Uncharacterized protein (Amuc_0284) in Akkermansia muciniphila [B2UMS0]

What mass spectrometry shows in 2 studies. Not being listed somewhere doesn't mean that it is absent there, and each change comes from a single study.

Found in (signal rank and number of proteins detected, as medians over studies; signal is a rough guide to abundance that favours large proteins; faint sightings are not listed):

- cultured cells	#860 of 1400 (1 study)

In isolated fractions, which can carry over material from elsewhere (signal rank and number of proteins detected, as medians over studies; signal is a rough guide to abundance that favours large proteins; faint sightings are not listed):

- cultured cells, extracellular vesicles	#180 of 1200 (1 study)

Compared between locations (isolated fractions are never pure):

- extracellular vesicles vs EV-free supernatant [secreted fractions of Akkermansia muciniphila culture medium]: quantified only in Extracellular vesicles (n=3)